# Vitellogenin 3, phosvitinless (vtg3), Danio rerio

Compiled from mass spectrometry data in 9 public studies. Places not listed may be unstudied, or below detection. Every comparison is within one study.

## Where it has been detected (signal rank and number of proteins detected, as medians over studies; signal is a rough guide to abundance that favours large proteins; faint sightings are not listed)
- embryo  rank 11 of 1500 (3 studies, 5 to 36)
- gut  rank 140 of 480 (1 study)
- atrium  rank 860 of 5300 (1 study)
- larval trunk  rank 1400 of 6800 (1 study)
- endothelial cells  rank 850 of 2000 (1 study)
- ventricle  rank 1400 of 5000 (1 study)
- eye  rank 1400 of 2700 (1 study)
- liver  rank 2600 of 5200 (1 study)